== Proteome of human OCI-Ly18 diffuse large B-cell lymphoma cells under DMSO vehicle (rows 1–319 of 7999) ==

OCI-Ly18 is a human cell line from a germinal center B-cell-like diffuse large B-cell lymphoma. These cells are closely related to the proliferating germinal center B cells they arose from. Here the cells were cultured with DMSO alone, the vehicle control for a study of epigenetic inhibitors, and whole-cell lysates were analysed by label-free proteomics.

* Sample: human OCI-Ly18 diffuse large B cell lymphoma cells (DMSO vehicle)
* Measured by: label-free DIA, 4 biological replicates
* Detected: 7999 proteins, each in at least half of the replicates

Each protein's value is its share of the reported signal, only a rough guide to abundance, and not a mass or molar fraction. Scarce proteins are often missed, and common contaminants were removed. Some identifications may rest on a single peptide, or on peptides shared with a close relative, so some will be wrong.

symbol	protein name	share (ppm)
H2BC26/H2BC5/H2BC14/…	Histone H2B type 3-B	43000
H4C1	Histone H4	31000
POTEF/ACTB/ACTA1/…	POTE ankyrin domain family member F	22000
H2AX/H2AC7/H2AC6/…	Histone H2AX	21000
H1-5/H1-3/H1-6/…	Histone H1.5	19000
ACTB/ACTA1/ACTG1/…	Actin, cytoplasmic 1	15000
H3-7/H3-3A/H3C1/…	Histone H3-7	14000
ACTBL2/ACTB/ACTA1/…	Beta-actin-like protein 2	9800
GAPDH	Glyceraldehyde-3-phosphate dehydrogenase	9800
EEF1A2/EEF1A1	Elongation factor 1-alpha 2	8800
ENO1	Alpha-enolase	8300
HSP90AA1	Heat shock protein HSP 90-alpha	7900
HSP90AB1	Heat shock protein HSP 90-beta	7400
PGK1	Phosphoglycerate kinase 1	5900
NPM1	Nucleophosmin	5900
PFN1	Profilin-1	5800
PPIA	Peptidyl-prolyl cis-trans isomerase A	5700
H2AC7	Histone H2A type 1-D	5500
TUBA4A/TUBA1C/TUBA8/…	Tubulin alpha-4A chain	5200
HNRNPA1	Heterogeneous nuclear ribonucleoprotein A1	5100
HSPA8	Heat shock cognate 71 kDa protein	4900
SHMT2	Serine hydroxymethyltransferase, mitochondrial	4900
HNRNPA2B1	Heterogeneous nuclear ribonucleoproteins A2/B1	4900
TUBA1C/TUBA1A	Tubulin alpha-1C chain	4900
H1-3/H1-4/H1-2	Histone H1.3	4800
HSPD1	60 kDa heat shock protein, mitochondrial	4600
H2BC5/H2BC14/H2BC12L/…	Histone H2B type 1-D	4500
LDHB	L-lactate dehydrogenase B chain	4500
SOD1	Superoxide dismutase [Cu-Zn]	4300
EEF1A1	Elongation factor 1-alpha 1	4200
PTMA	Prothymosin alpha	4100
H3-3A/H3C1/H3C15	Histone H3.3	3800
YWHAG/YWHAH/YWHAQ/…	14-3-3 protein gamma	3800
UBA52/RPS27A/UBB/…	Ubiquitin-ribosomal protein eL40 fusion protein	3700
PKM	Pyruvate kinase PKM	3700
RPS4X	Small ribosomal subunit protein eS4, X isoform	3500
TPI1	Triosephosphate isomerase	3500
NME1/NME2	Nucleoside diphosphate kinase A	3400
ALDOA	Fructose-bisphosphate aldolase A	3400
RPL5	Large ribosomal subunit protein uL18	3300
LDHA	L-lactate dehydrogenase A chain	3200
NCL	Nucleolin	3100
H2AC21	Histone H2A type 2-B	3100
RPS6	Small ribosomal subunit protein eS6	3100
PRDX2/PRDX1	Peroxiredoxin-2	3000
ECI1	Enoyl-CoA delta isomerase 1, mitochondrial	3000
SLC25A5/SLC25A6/SLC25A4/…	ADP/ATP translocase 2	2900
EIF5A	Eukaryotic translation initiation factor 5A-1	2800
RPL15	Large ribosomal subunit protein eL15	2800
HSPA5	Endoplasmic reticulum chaperone BiP	2800
YWHAE/YWHAZ/YWHAG/…	14-3-3 protein epsilon	2800
PRDX4/PRDX1	Peroxiredoxin-4	2700
PRDX1	Peroxiredoxin-1	2700
HMGB1	High mobility group protein B1	2600
RPL10/RPL10L	Large ribosomal subunit protein uL16	2600
TUBB/TUBB4B/TUBB2A/…	Tubulin beta chain	2600
RPL18	Large ribosomal subunit protein eL18	2500
HSP90B1/HSP90AB1	Endoplasmin	2500
RPL17	Large ribosomal subunit protein uL22	2400
EEF2	Elongation factor 2	2400
RPL13	Large ribosomal subunit protein eL13	2300
RPS3A	Small ribosomal subunit protein eS1	2300
HNRNPK	Heterogeneous nuclear ribonucleoprotein K	2300
HNRNPM	Heterogeneous nuclear ribonucleoprotein M	2300
RPSA/RPSA2	Small ribosomal subunit protein uS2	2200
SET/SETSIP	Protein SET	2100
EZR	Ezrin	2100
RAN	GTP-binding nuclear protein Ran	2100
RPS19	Small ribosomal subunit protein eS19	2100
HNRNPC/HNRNPCL3/HNRNPCL1/…	Heterogeneous nuclear ribonucleoproteins C1/C2	2100
HNRNPH1/HNRNPH2	Heterogeneous nuclear ribonucleoprotein H	2100
RPL3/RPL3L	Large ribosomal subunit protein uL3	2000
H2AZ1/H2AZ2	Histone H2A.Z	2000
PA2G4	Proliferation-associated protein 2G4	2000
HNRNPU	Heterogeneous nuclear ribonucleoprotein U	2000
CFL1	Cofilin-1	1900
RPL10A	Large ribosomal subunit protein uL1	1900
EFTUD2	116 kDa U5 small nuclear ribonucleoprotein component	1900
RPL7	Large ribosomal subunit protein uL30	1800
PGAM1/PGAM2	Phosphoglycerate mutase 1	1800
RPS3	Small ribosomal subunit protein uS3	1800
RPL23	Large ribosomal subunit protein uL14	1800
RPS26/RPS26P11	Small ribosomal subunit protein eS26	1800
SP100/HMGB1	Nuclear autoantigen Sp-100	1800
SUMO2	Small ubiquitin-related modifier 2	1800
TUBB6/TUBB3/TUBB/…	Tubulin beta-6 chain	1800
STMN1	Stathmin	1800
RPS17	Small ribosomal subunit protein eS17	1800
TKT	Transketolase	1700
MDH2	Malate dehydrogenase, mitochondrial	1700
RPL12	Large ribosomal subunit protein uL11	1700
CCT8	T-complex protein 1 subunit theta	1700
ATP5F1A	ATP synthase F(1) complex subunit alpha, mitochondrial	1700
CCT2	T-complex protein 1 subunit beta	1700
SERBP1	SERPINE1 mRNA-binding protein 1	1600
TCP1	T-complex protein 1 subunit alpha	1600
CCT6A	T-complex protein 1 subunit zeta	1600
RPL8	Large ribosomal subunit protein uL2	1600
SFPQ	Splicing factor, proline- and glutamine-rich	1600
RPL21	Large ribosomal subunit protein eL21	1600
RPLP0/RPLP0P6	Large ribosomal subunit protein uL10	1600
RPS13	Small ribosomal subunit protein uS15	1600
RPL19	Large ribosomal subunit protein eL19	1500
YWHAZ	14-3-3 protein zeta/delta	1500
HSPE1	10 kDa heat shock protein, mitochondrial	1500
TRIM25	E3 ubiquitin/ISG15 ligase TRIM25	1500
NME2/NME2P1	Nucleoside diphosphate kinase B	1500
HMGA1	High mobility group protein HMG-I/HMG-Y	1500
HNRNPA3	Heterogeneous nuclear ribonucleoprotein A3	1500
RPS5	Small ribosomal subunit protein uS7	1500
ACTA1/ACTC1/ACTG2	Actin, alpha skeletal muscle	1500
ALDOC/ALDOA/ALDOB	Fructose-bisphosphate aldolase C	1500
VDAC1	Non-selective voltage-gated ion channel VDAC1	1500
RPS23	Small ribosomal subunit protein uS12	1500
PDIA3	Protein disulfide-isomerase A3	1500
H2AC6	Histone H2A type 1-C	1500
TRAP1	Heat shock protein 75 kDa, mitochondrial	1500
STMN2	Stathmin-2	1500
HSPA4/HSPH1	Heat shock 70 kDa protein 4	1500
HDGFL2	Hepatoma-derived growth factor-related protein 2	1500
RPL31	Large ribosomal subunit protein eL31	1400
EIF4A1/EIF4A2	Eukaryotic initiation factor 4A-I	1400
TUBB3/TUBB/TUBB2A/…	Tubulin beta-3 chain	1400
RPLP2	Large ribosomal subunit protein P2	1400
RPL14	Large ribosomal subunit protein eL14	1400
RPL4	Large ribosomal subunit protein uL4	1400
PTBP1/PTBP3	Polypyrimidine tract-binding protein 1	1400
NONO	Non-POU domain-containing octamer-binding protein	1400
RPL28	Large ribosomal subunit protein eL28	1400
SYNCRIP/HNRNPR	Heterogeneous nuclear ribonucleoprotein Q	1300
RPS15A	Small ribosomal subunit protein uS8	1300
KPNB1	Importin subunit beta-1	1300
RPS25	Small ribosomal subunit protein eS25	1300
RPS9	Small ribosomal subunit protein uS4	1300
RPS11	Small ribosomal subunit protein uS17	1300
LCP1	Plastin-2	1300
UCHL1	Ubiquitin carboxyl-terminal hydrolase isozyme L1	1300
RPS18	Small ribosomal subunit protein uS13	1300
SNRPGP15/SNRPG	Putative small nuclear ribonucleoprotein G-like protein 15	1300
YWHAB	14-3-3 protein beta/alpha	1300
RPL29	Large ribosomal subunit protein eL29	1300
ANP32B	Acidic leucine-rich nuclear phosphoprotein 32 family member B	1300
ATP5F1B	ATP synthase F(1) complex subunit beta, mitochondrial	1300
HNRNPD	Heterogeneous nuclear ribonucleoprotein D0	1300
HMGB2	High mobility group protein B2	1300
TAGLN2	Transgelin-2	1300
LMNB1	Lamin-B1	1200
HNRNPL	Heterogeneous nuclear ribonucleoprotein L	1200
STIP1	Stress-induced-phosphoprotein 1	1200
RPS2	Small ribosomal subunit protein uS5	1200
RPS20	Small ribosomal subunit protein uS10	1200
HSPA9	Stress-70 protein, mitochondrial	1200
RPL7A	Large ribosomal subunit protein eL8	1200
RPL30	Large ribosomal subunit protein eL30	1200
RPS7	Small ribosomal subunit protein eS7	1200
GDI2	Rab GDP dissociation inhibitor beta	1200
RPS14	Small ribosomal subunit protein uS11	1200
EEF1G	Elongation factor 1-gamma	1200
EEF1B2	Elongation factor 1-beta	1100
HNRNPF	Heterogeneous nuclear ribonucleoprotein F	1100
TUBB4A/TUBB4B	Tubulin beta-4A chain	1100
RPL18A	Large ribosomal subunit protein eL20	1100
CCT7	T-complex protein 1 subunit eta	1100
TUFM	Elongation factor Tu, mitochondrial	1100
AHCY	Adenosylhomocysteinase	1100
COX4I1	Cytochrome c oxidase subunit 4 isoform 1, mitochondrial	1100
RPL13A/RPL13AP3	Large ribosomal subunit protein uL13	1100
RANBP1	Ran-specific GTPase-activating protein	1100
PCBP1/PCBP2	Poly(rC)-binding protein 1	1100
CORO1A	Coronin-1A	1000
RPL27A	Large ribosomal subunit protein uL15	1000
CCT4	T-complex protein 1 subunit delta	1000
RPL22	Large ribosomal subunit protein eL22	1000
RPS16	Small ribosomal subunit protein uS9	1000
PPIAL4A/PPIA	Peptidyl-prolyl cis-trans isomerase A-like 4A	1000
NAP1L4/NAP1L1	Nucleosome assembly protein 1-like 4	1000
RPL6	Large ribosomal subunit protein eL6	1000
XRCC5	X-ray repair cross-complementing protein 5	1000
TRA2B	Transformer-2 protein homolog beta	1000
HLA-DRB1	HLA class II histocompatibility antigen, DRB1 beta chain	1000
CS	Citrate synthase, mitochondrial	1000
PEBP1	Phosphatidylethanolamine-binding protein 1	990
XRCC6	X-ray repair cross-complementing protein 6	990
QPRT	Nicotinate-nucleotide pyrophosphorylase [carboxylating]	990
RPL34	Large ribosomal subunit protein eL34	990
ARHGDIB	Rho GDP-dissociation inhibitor 2	950
RPL11	Large ribosomal subunit protein uL5	950
RACK1	Small ribosomal subunit protein RACK1	940
RPL35	Large ribosomal subunit protein uL29	940
RBBP7/RBBP4	Histone-binding protein RBBP7	940
TXN	Thioredoxin	930
SRSF2/SRSF8	Serine/arginine-rich splicing factor 2	930
EIF4A3	Eukaryotic initiation factor 4A-III	920
PAICS	Bifunctional phosphoribosylaminoimidazole carboxylase/phosphoribosylaminoimidazole succinocarboxamide synthetase	900
RPL35A	Large ribosomal subunit protein eL33	890
HCLS1	Hematopoietic lineage cell-specific protein	880
PCNA	Proliferating cell nuclear antigen	880
COPB2	Coatomer subunit beta'	880
ACTN4	Alpha-actinin-4	870
DDX5	Probable ATP-dependent RNA helicase DDX5	870
CRLF3	Cytokine receptor-like factor 3	860
IGF2BP1	Insulin-like growth factor 2 mRNA-binding protein 1	860
HSP90AB4P	Putative heat shock protein HSP 90-beta 4	860
MYH9/MYH10	Myosin-9	860
ILF3	Interleukin enhancer-binding factor 3	850
ANXA5	Annexin A5	850
RPS8	Small ribosomal subunit protein eS8	850
NASP	Nuclear autoantigenic sperm protein	840
RPL27	Large ribosomal subunit protein eL27	830
SRSF3	Serine/arginine-rich splicing factor 3	830
GSTP1	Glutathione S-transferase P	820
CCT5	T-complex protein 1 subunit epsilon	810
CXCR4	C-X-C chemokine receptor type 4	810
RPS10	Small ribosomal subunit protein eS10	800
PARP1	Poly [ADP-ribose] polymerase 1	800
ACLY	ATP-citrate synthase	800
TPT1	Translationally-controlled tumor protein	800
SUPT16H	FACT complex subunit SPT16	800
RPLP1	Large ribosomal subunit protein P1	790
CANX	Calnexin	790
DHX9	ATP-dependent RNA helicase A	780
PGD	6-phosphogluconate dehydrogenase, decarboxylating	780
RPL24	Large ribosomal subunit protein eL24	770
USP14	Ubiquitin carboxyl-terminal hydrolase 14	760
SUMO3/SUMO2/SUMO4	Small ubiquitin-related modifier 3	760
CDC42	Cell division control protein 42 homolog	750
ECH1	Delta(3,5)-Delta(2,4)-dienoyl-CoA isomerase, mitochondrial	750
PPIB	Peptidyl-prolyl cis-trans isomerase B	750
MIF	Macrophage migration inhibitory factor	740
HINT1	Adenosine 5'-monophosphoramidase HINT1	740
DDX39B/DDX39A	Spliceosome RNA helicase DDX39B	740
MDH1	Malate dehydrogenase, cytoplasmic	730
SLC25A3	Solute carrier family 25 member 3	730
SNRPD1	Small nuclear ribonucleoprotein Sm D1	730
FBL	rRNA 2'-O-methyltransferase fibrillarin	730
CLTC/CLTCL1	Clathrin heavy chain 1	730
MATR3	Matrin-3	720
RAP1A/RAP1B	Ras-related protein Rap-1A	720
TLN1	Talin-1	720
SRSF6/SRSF4/SRSF5	Serine/arginine-rich splicing factor 6	720
VCP	Transitional endoplasmic reticulum ATPase	720
SNRPD3	Small nuclear ribonucleoprotein Sm D3	710
YBX3/YBX1/YBX2	Y-box-binding protein 3	710
RBMX/RBMXL1	RNA-binding motif protein, X chromosome	700
CALR	Calreticulin	700
FASN	Fatty acid synthase	700
RPL23A	Large ribosomal subunit protein uL23	690
NARS1	Asparagine--tRNA ligase, cytoplasmic	690
DUT	Deoxyuridine 5'-triphosphate nucleotidohydrolase, mitochondrial	680
WDR1	WD repeat-containing protein 1	680
AKR1B1/AKR1B15	Aldo-keto reductase family 1 member B1	680
TPR	Nucleoprotein TPR	680
ACAA2	3-ketoacyl-CoA thiolase, mitochondrial	670
ARHGDIA	Rho GDP-dissociation inhibitor 1	670
CBX3	Chromobox protein homolog 3	670
MRPL13	Large ribosomal subunit protein uL13m	670
RTCB	RNA-splicing ligase RtcB homolog	670
GOT2	Aspartate aminotransferase, mitochondrial	670
TTI1	TELO2-interacting protein 1 homolog	660
MYL6B/MYL6	Myosin light chain 6B	660
FEN1	Flap endonuclease 1	660
VIM/KRT5/KRT78/…	Vimentin	660
YWHAQ	14-3-3 protein theta	660
EEF1D	Elongation factor 1-delta	660
KHDRBS1	KH domain-containing, RNA-binding, signal transduction-associated protein 1	650
ARF3/ARF1	ADP-ribosylation factor 3	650
PALS2	Protein PALS2	650
MYL6	Myosin light polypeptide 6	650
UBA1	Ubiquitin-like modifier-activating enzyme 1	650
RBM14	RNA-binding protein 14	650
FUBP1	Far upstream element-binding protein 1	640
TPM2/TPM4/TPM3/…	Tropomyosin beta chain	640
ANP32A	Acidic leucine-rich nuclear phosphoprotein 32 family member A	640
HNRNPAB	Heterogeneous nuclear ribonucleoprotein A/B	640
MCM7	DNA replication licensing factor MCM7	630
CCT3	T-complex protein 1 subunit gamma	630
TCERG1	Transcription elongation regulator 1	630
CHD8	Chromodomain-helicase-DNA-binding protein 8	630
RPL22L1	Ribosomal protein eL22-like	630
RPL36	Large ribosomal subunit protein eL36	620
SRSF7	Serine/arginine-rich splicing factor 7	620
ALYREF	THO complex subunit 4	620
HMGN1	Non-histone chromosomal protein HMG-14	610
PHGDH	D-3-phosphoglycerate dehydrogenase	610
P4HB	Protein disulfide-isomerase	600
GPI	Glucose-6-phosphate isomerase	600
NUDC	Nuclear migration protein nudC	600
HLA-DRA	HLA class II histocompatibility antigen, DR alpha chain	600
RAB10/RAB8A/RAB1A/…	Ras-related protein Rab-10	600
SRSF1	Serine/arginine-rich splicing factor 1	600
MTHFD1	C-1-tetrahydrofolate synthase, cytoplasmic	590
CDC37	Hsp90 co-chaperone Cdc37	590
CARHSP1	Calcium-regulated heat-stable protein 1	590
LARP1	La-related protein 1	590
RPL39/RPL39P5	Large ribosomal subunit protein eL39	590
PARK7	Parkinson disease protein 7	580
TUBB4B/TUBB2A/TUBB2B	Tubulin beta-4B chain	570
PABPC4/PABPC1	Polyadenylate-binding protein 4	570
TOP2B/TOP2A	DNA topoisomerase 2-beta	570
SLC43A2	Large neutral amino acids transporter small subunit 4	560
ATP5PO	ATP synthase peripheral stalk subunit OSCP, mitochondrial	560
CACYBP	Calcyclin-binding protein	560
IMPDH2	Inosine-5'-monophosphate dehydrogenase 2	560
IPO5	Importin-5	550
ATIC	Bifunctional purine biosynthesis protein ATIC	550
PSMA1	Proteasome subunit alpha type-1	540
TRIM28	Transcription intermediary factor 1-beta	540
RPS27	Small ribosomal subunit protein eS27	540
PCBP2	Poly(rC)-binding protein 2	540
PSMD2	26S proteasome non-ATPase regulatory subunit 2	530
SPTBN1	Spectrin beta chain, non-erythrocytic 1	530
RALY	RNA-binding protein Raly	530
RPL26/RPL26L1	Large ribosomal subunit protein uL24	530
UBE2N/UBE2NL	Ubiquitin-conjugating enzyme E2 N	530
TAF15/FUS	TATA-binding protein-associated factor 2N	530
ARF5/ARF4/ARF3/…	ADP-ribosylation factor 5	530
MCM5	DNA replication licensing factor MCM5	530
TMPO	Lamina-associated polypeptide 2, isoforms beta/gamma	520
ATP5PB	ATP synthase peripheral stalk subunit b, mitochondrial	520

Histones, actins, glycolytic enzymes, chaperones and ribosomal proteins fill the top of the list, as expected for a fast-dividing cell with a large nucleus. Several top entries are groups of near-identical histone or actin variants that share peptides, so the individual gene named may not be the one actually expressed.